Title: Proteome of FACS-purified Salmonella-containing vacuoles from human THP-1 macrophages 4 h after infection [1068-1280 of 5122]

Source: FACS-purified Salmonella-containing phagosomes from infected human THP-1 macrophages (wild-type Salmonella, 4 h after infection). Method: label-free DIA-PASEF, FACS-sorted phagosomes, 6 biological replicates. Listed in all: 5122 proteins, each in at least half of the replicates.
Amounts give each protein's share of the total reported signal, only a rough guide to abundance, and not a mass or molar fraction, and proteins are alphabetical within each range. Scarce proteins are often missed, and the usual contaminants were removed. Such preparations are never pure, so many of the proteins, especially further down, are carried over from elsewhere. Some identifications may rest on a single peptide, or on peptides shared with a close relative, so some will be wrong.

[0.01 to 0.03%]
ACAD8 – Isobutyryl-CoA dehydrogenase, mitochondrial; known location: mitochondrion
aceF – Acetyltransferase component of pyruvate dehydrogenase complex from Salmonella enterica
ACOT9 – Acyl-coenzyme A thioesterase 9, mitochondrial; known location: mitochondrion
ACP2 – Lysosomal acid phosphatase; known location: lysosome
ACSL5 – Long-chain-fatty-acid--CoA ligase 5; known location: mitochondrion and endoplasmic reticulum
ADAM17 – Disintegrin and metalloproteinase domain-containing protein 17; known location: cell membrane
AGMAT – Guanidino acid hydrolase, mitochondrial; known location: mitochondrion
AGPAT1 – 1-acyl-sn-glycerol-3-phosphate acyltransferase alpha; known location: endoplasmic reticulum
AGTRAP – Type-1 angiotensin II receptor-associated protein; known location: endoplasmic reticulum and Golgi
AK4 – Adenylate kinase 4, mitochondrial; known location: mitochondrion
ALDH1B1 – Aldehyde dehydrogenase X, mitochondrial; known location: mitochondrion
ANO6 – Anoctamin-6; known location: cell membrane
AP2A2 – AP-2 complex subunit alpha-2; known location: cell membrane and membrane
ARHGEF2 – Rho guanine nucleotide exchange factor 2; known location: cytoplasm and cytoskeleton
ARMC10 – Armadillo repeat-containing protein 10; known location: endoplasmic reticulum and mitochondrion
ARPC1B – Actin-related protein 2/3 complex subunit 1B; known location: cytoplasm and cytoskeleton
ARPC2 – Actin-related protein 2/3 complex subunit 2; known location: cytoplasm and cytoskeleton
ARSB – Arylsulfatase B; known location: lysosome and cell surface
aspA – Aspartate ammonia-lyase from Salmonella enterica
ASPH – Aspartyl/asparaginyl beta-hydroxylase; known location: endoplasmic reticulum and sarcoplasmic reticulum membrane
ATL3 – Atlastin-3; known location: endoplasmic reticulum
ATP6AP2 – Renin receptor; known location: endoplasmic reticulum and lysosome
ATP6V0A2 – V-type proton ATPase 116 kDa subunit a 2; known location: cell membrane and endosome membrane
ATP6V1H – V-type proton ATPase subunit H; known location: cytoplasmic vesicle and clathrin-coated vesicle membrane
ATPAF1 – ATP synthase mitochondrial F1 complex assembly factor 1; known location: mitochondrion
CANT1 – Soluble calcium-activated nucleotidase 1; known location: endoplasmic reticulum and Golgi
CD109 – CD109 antigen; known location: cell membrane
CD82 – CD82 antigen; known location: cell membrane and cytoplasmic vesicle
CERS2 – Ceramide synthase 2; known location: endoplasmic reticulum
cheM – Methyl-accepting chemotaxis protein II from Salmonella enterica
CHID1 – Chitinase domain-containing protein 1; known location: secreted and lysosome
CHPF2 – Chondroitin sulfate glucuronyltransferase; known location: Golgi
CKAP4 – Cytoskeleton-associated protein 4; known location: endoplasmic reticulum and cell membrane
CLCN7 – H(+)/Cl(-) exchange transporter 7; known location: lysosome
COQ3 – Ubiquinone biosynthesis O-methyltransferase, mitochondrial; known location: mitochondrion
COQ9 – Ubiquinone biosynthesis protein COQ9, mitochondrial; known location: mitochondrion
CPNE2 – Copine-2; known location: cytoplasm and nucleus
CPOX – Oxygen-dependent coproporphyrinogen-III oxidase, mitochondrial; known location: mitochondrion
CPT1A – Carnitine O-palmitoyltransferase 1, liver isoform; known location: mitochondrion
cspE – Cold shock-like protein cspE from Salmonella enterica
CTSA – Lysosomal protective protein; known location: lysosome
CTSC – Dipeptidyl peptidase 1; known location: lysosome
CYBA – Cytochrome b-245 light chain; known location: cell membrane
cydA – Cytochrome bd-I ubiquinol oxidase subunit CydA from Salmonella enterica
CYP2S1 – Cytochrome P450 2S1; known location: endoplasmic reticulum and microsome membrane
DARS1 – Aspartate--tRNA ligase, cytoplasmic; known location: cytoplasm and cytosol
DBN1 – Drebrin; known location: cytoplasm and cell projection
DDRGK1 – DDRGK domain-containing protein 1; known location: endoplasmic reticulum
DDX21 – Nucleolar RNA helicase 2; known location: nucleus and nucleolus
DDX39B – Spliceosome RNA helicase DDX39B; known location: nucleus and cytoplasm
deoD – Purine nucleoside phosphorylase DeoD-type from Salmonella enterica
DGLUCY – D-glutamate cyclase, mitochondrial; known location: mitochondrion
DHRS4 – Dehydrogenase/reductase SDR family member 4; known location: peroxisome and nucleus
DHRS7 – Dehydrogenase/reductase SDR family member 7; known location: endoplasmic reticulum
DNAJC13 – DnaJ homolog subfamily C member 13; known location: early endosome and early endosome membrane
DPM3 – Dolichol-phosphate mannosyltransferase subunit 3; known location: endoplasmic reticulum
EARS2 – Nondiscriminating glutamyl-tRNA synthetase EARS2, mitochondrial; known location: mitochondrion
ECSIT – Evolutionarily conserved signaling intermediate in Toll pathway, mitochondrial; known location: cytoplasm and nucleus
EHHADH – Peroxisomal bifunctional enzyme; known location: peroxisome
EOGT – EGF domain-specific O-linked N-acetylglucosamine transferase; known location: endoplasmic reticulum
ERGIC2 – Endoplasmic reticulum-Golgi intermediate compartment protein 2; known location: endoplasmic reticulum and Golgi
ERO1A – ERO1-like protein alpha; known location: endoplasmic reticulum and Golgi
FABP5 – Fatty acid-binding protein 5; known location: cytoplasm and nucleus
FAR2 – Fatty acyl-CoA reductase 2; known location: peroxisome
FDXR – NADPH:adrenodoxin oxidoreductase, mitochondrial; known location: mitochondrion
FKBP2 – Peptidyl-prolyl cis-trans isomerase FKBP2; known location: endoplasmic reticulum
FLOT1 – Flotillin-1; known location: cell membrane and endosome
FNDC3A – Fibronectin type-III domain-containing protein 3A; known location: Golgi
FOXRED1 – FAD-dependent oxidoreductase domain-containing protein 1; known location: mitochondrion
FTL – Ferritin light chain; known location: cytoplasmic vesicle and autophagosome
GALNT7 – N-acetylgalactosaminyltransferase 7; known location: Golgi
GATM – Glycine amidinotransferase, mitochondrial; known location: mitochondrion and cytoplasm
GCSH – Glycine cleavage system H protein, mitochondrial; known location: mitochondrion
GEMIN4 – Gem-associated protein 4; known location: cytoplasm and nucleus
glpQ – Glycerophosphodiester phosphodiesterase from Salmonella enterica
gltA – Citrate synthase from Salmonella enterica
GOLGA2 – Golgin subfamily A member 2; known location: Golgi and endoplasmic reticulum
GRHPR – Glyoxylate reductase/hydroxypyruvate reductase
H1-0 – Histone H1.0; known location: nucleus and chromosome
HACD3 – Very-long-chain (3R)-3-hydroxyacyl-CoA dehydratase 3; known location: endoplasmic reticulum
himA – Integration host factor subunit alpha from Salmonella enterica
HINT3 – Adenosine 5'-monophosphoramidase HINT3; known location: cytoplasm and nucleus
IARS1 – Isoleucine--tRNA ligase, cytoplasmic; known location: cytoplasm and cytosol
ISG15 – Ubiquitin-like protein ISG15; known location: cytoplasm and secreted
katE – Catalase from Salmonella enterica
KDSR – 3-ketodihydrosphingosine reductase; known location: endoplasmic reticulum
KPNB1 – Importin subunit beta-1; known location: cytoplasm and nucleus
LPCAT3 – Lysophospholipid acyltransferase 5; known location: endoplasmic reticulum
LRPAP1 – Alpha-2-macroglobulin receptor-associated protein; known location: rough endoplasmic reticulum lumen and endoplasmic reticulum
LSM4 – U6 snRNA-associated Sm-like protein LSm4; known location: nucleus
MACROH2A1 – Core histone macro-H2A.1; known location: nucleus and chromosome
MANF – Mesencephalic astrocyte-derived neurotrophic factor; known location: secreted and endoplasmic reticulum
MARCHF5 – E3 ubiquitin-protein ligase MARCHF5; known location: mitochondrion and endoplasmic reticulum
MARCKS – Myristoylated alanine-rich C-kinase substrate; known location: cell membrane and cytoplasm
MBOAT7 – Membrane-bound acylglycerophosphatidylinositol O-acyltransferase MBOAT7; known location: endoplasmic reticulum
MCL1 – Induced myeloid leukemia cell differentiation protein Mcl-1; known location: membrane and cytoplasm
metQ – Lipoprotein from Salmonella enterica
MFF – Mitochondrial fission factor; known location: mitochondrion and peroxisome
MICOS10 – MICOS complex subunit MIC10; known location: mitochondrion
MICOS13 – MICOS complex subunit MIC13; known location: mitochondrion
MIPEP – Mitochondrial intermediate peptidase; known location: mitochondrion
MRPL30 – Large ribosomal subunit protein uL30m; known location: mitochondrion
MRPL34 – Large ribosomal subunit protein bL34m; known location: mitochondrion
MRPL48 – Large ribosomal subunit protein mL48; known location: mitochondrion
MRPS12 – Small ribosomal subunit protein uS12m; known location: mitochondrion
MRPS16 – Small ribosomal subunit protein bS16m; known location: mitochondrion
MRPS21 – Small ribosomal subunit protein bS21m; known location: mitochondrion
MRPS26 – Small ribosomal subunit protein mS26; known location: mitochondrion
MRPS9 – Small ribosomal subunit protein uS9m; known location: mitochondrion
MT-ND4 – NADH-ubiquinone oxidoreductase chain 4; known location: mitochondrion
MX2 – Interferon-induced GTP-binding protein Mx2; known location: cytoplasm and nucleus
MYOF – Myoferlin; known location: cell membrane and nucleus
NARS2 – Asparaginyl-tRNA synthetase; known location: mitochondrion
NAXE – NAD(P)H-hydrate epimerase; known location: mitochondrion and secreted
NFU1 – NFU1 iron-sulfur cluster scaffold homolog, mitochondrial; known location: mitochondrion and cytoplasm
NME2 – Nucleoside diphosphate kinase B; known location: cytoplasm and cell projection
NME6 – Nucleoside diphosphate kinase 6
NOP58 – Nucleolar protein 58; known location: nucleus and nucleolus
NUCB1 – Nucleobindin-1; known location: Golgi and cytoplasm
OAS1 – 2'-5'-oligoadenylate synthase 1; known location: cytoplasm and mitochondrion
OPA3 – Optic atrophy 3 protein; known location: mitochondrion
osmE – Osmotically inducible lipoprotein E from Salmonella enterica
pal – Peptidoglycan-associated lipoprotein from Salmonella enterica
PARL – Presenilin-associated rhomboid-like protein, mitochondrial; known location: mitochondrion and nucleus
PCMT1 – Protein-L-isoaspartate(D-aspartate) O-methyltransferase; known location: cytoplasm and cytosol
PDE12 – 2',5'-phosphodiesterase 12; known location: mitochondrion
PECAM1 – Platelet endothelial cell adhesion molecule; known location: cell membrane and membrane raft
PEX11B – Peroxisomal membrane protein 11B; known location: peroxisome
pfkA – ATP-dependent 6-phosphofructokinase from Salmonella enterica
PGAM1 – Phosphoglycerate mutase 1
PINLYP – phospholipase A2 inhibitor and Ly6/PLAUR domain-containing protein; known location: secreted
PNKD – Probable thioesterase PNKD; known location: cell membrane and mitochondrion
PPOX – Protoporphyrinogen oxidase; known location: mitochondrion
PPP1CA – Serine/threonine-protein phosphatase PP1-alpha catalytic subunit; known location: cytoplasm and nucleus
PRDX6 – Peroxiredoxin-6; known location: cytoplasm and lysosome
PRORP – Mitochondrial ribonuclease P catalytic subunit; known location: mitochondrion
PSEN1 – Presenilin-1; known location: endoplasmic reticulum and Golgi
PSMA4 – Proteasome subunit alpha type-4; known location: cytoplasm and nucleus
PTPMT1 – Phosphatidylglycerophosphatase and protein-tyrosine phosphatase 1; known location: mitochondrion
PTPRJ – Receptor-type tyrosine-protein phosphatase eta; known location: cell membrane and cell projection
PTRH2 – Peptidyl-tRNA hydrolase 2, mitochondrial; known location: mitochondrion
purA – Adenylosuccinate synthetase from Salmonella enterica
QARS1 – Glutamine--tRNA ligase; known location: cytoplasm and cytosol
QRSL1 – Glutamyl-tRNA(Gln) amidotransferase subunit A, mitochondrial; known location: mitochondrion
QTRT1 – Queuine tRNA-ribosyltransferase catalytic subunit 1; known location: cytoplasm and mitochondrion
RAB1B – Ras-related protein Rab-1B; known location: cytoplasm and membrane
RASA3 – Ras GTPase-activating protein 3; known location: cell membrane
RBM39 – RNA-binding protein 39; known location: nucleus
RCC1L – RCC1-like G exchanging factor-like protein; known location: mitochondrion
REEP5 – Receptor expression-enhancing protein 5; known location: endoplasmic reticulum and sarcoplasmic reticulum membrane
RFTN1 – Raftlin; known location: cell membrane and cytoplasm
RHOB – Rho-related GTP-binding protein RhoB; known location: late endosome membrane and cell membrane
rplC – Large ribosomal subunit protein uL3 from Salmonella enterica
rplF – Large ribosomal subunit protein uL6 from Salmonella enterica
RPLP1 – Large ribosomal subunit protein P1
rpoC – DNA-directed RNA polymerase subunit beta' from Salmonella enterica
RPS15 – Small ribosomal subunit protein uS19; known location: cytoplasm
rps16 – Small ribosomal subunit protein bS16 from Salmonella enterica
RPS20 – Small ribosomal subunit protein uS10; known location: cytoplasm
rpsB – Small ribosomal subunit protein uS2 from Salmonella enterica
rpsL – Small ribosomal subunit protein uS12 from Salmonella enterica
rpsM – Small ribosomal subunit protein uS13 from Salmonella enterica
rpsT – Small ribosomal subunit protein bS20 from Salmonella enterica
SCAMP1 – Secretory carrier-associated membrane protein 1; known location: Golgi and recycling endosome membrane
SDHC – Succinate dehydrogenase cytochrome b560 subunit, mitochondrial; known location: mitochondrion
SEPTIN7 – Septin-7; known location: cytoplasm and chromosome
SEPTIN9 – Septin-9; known location: cytoplasm and cytoskeleton
SFPQ – Splicing factor, proline- and glutamine-rich; known location: nucleus and cytoplasm
SFXN4 – Sideroflexin-4; known location: mitochondrion
SGK1 – Serine/threonine-protein kinase Sgk1; known location: cytoplasm and nucleus
SLC12A6 – Solute carrier family 12 member 6; known location: cell membrane and basolateral cell membrane
SLC25A12 – Electrogenic aspartate/glutamate antiporter SLC25A12, mitochondrial; known location: mitochondrion
SLC25A15 – Mitochondrial ornithine transporter 1; known location: mitochondrion
SLC25A32 – Solute carrier family 25 member 32; known location: mitochondrion
SLC2A3 – Solute carrier family 2, facilitated glucose transporter member 3; known location: cell membrane and perikaryon
SLC35E1 – Solute carrier family 35 member E1; known location: membrane
SLC37A2 – Glucose-6-phosphate exchanger SLC37A2; known location: endoplasmic reticulum
SLC38A2 – Sodium-coupled neutral amino acid symporter 2; known location: cell membrane
slyB – Outer membrane lipoprotein SlyB from Salmonella enterica
sodCa – Superoxide dismutase from Salmonella enterica
sopB – Inositol phosphate phosphatase SopB from Salmonella enterica
SPPL2A – Signal peptide peptidase-like 2A; known location: late endosome membrane and lysosome
SPTLC1 – Serine palmitoyltransferase 1; known location: endoplasmic reticulum
SPTLC2 – Serine palmitoyltransferase 2; known location: endoplasmic reticulum
STX7 – Syntaxin-7; known location: early endosome membrane
sucC – Succinate--CoA ligase from Salmonella enterica
SYNGR2 – Synaptogyrin-2; known location: cytoplasmic vesicle membrane and cytoplasmic vesicle
TEFM – Transcription elongation factor, mitochondrial; known location: mitochondrion
TFB1M – Dimethyladenosine transferase 1, mitochondrial; known location: mitochondrion
TIMM17B – Mitochondrial import inner membrane translocase subunit Tim17-B; known location: mitochondrion
TIMP3 – Metalloproteinase inhibitor 3; known location: secreted and extracellular space
TMBIM1 – Protein lifeguard 3; known location: membrane and lysosome
TMBIM6 – Bax inhibitor 1; known location: endoplasmic reticulum
TMED2 – Transmembrane emp24 domain-containing protein 2; known location: cytoplasmic vesicle membrane and cytoplasmic vesicle
TMEM160 – Transmembrane protein 160; known location: mitochondrion
TMEM165 – Putative divalent cation/proton antiporter TMEM165; known location: Golgi
TMEM167A – Protein kish-A; known location: Golgi
TMEM192 – Transmembrane protein 192; known location: lysosome and late endosome
TMEM205 – Transmembrane protein 205; known location: membrane
TMEM97 – Sigma intracellular receptor 2; known location: rough endoplasmic reticulum membrane and nucleus
TMT1A – Thiol S-methyltransferase TMT1A; known location: lipid droplet and endoplasmic reticulum
TOR1AIP1 – Torsin-1A-interacting protein 1; known location: nucleus
TRNT1 – CCA tRNA nucleotidyltransferase 1, mitochondrial; known location: mitochondrion and cytoplasm
TSPAN3 – Tetraspanin-3; known location: membrane
TTYH3 – Protein tweety homolog 3; known location: cell membrane
TUBB4A – Tubulin beta-4A chain; known location: cytoplasm and cytoskeleton
TXN2 – Thioredoxin, mitochondrial; known location: mitochondrion
UBE2J1 – Ubiquitin-conjugating enzyme E2 J1; known location: endoplasmic reticulum
ugpB – Glycerol-3-phosphate-binding periplasmic protein from Salmonella enterica
UQCC1 – Ubiquinol-cytochrome c reductase complex assembly factor 1; known location: mitochondrion and cytoplasmic vesicle
yciF – Ferritin-like domain-containing protein from Salmonella enterica
ygaM – DUF883 domain-containing protein from Salmonella enterica
ygjR – Gfo/Idh/MocA family oxidoreductase from Salmonella enterica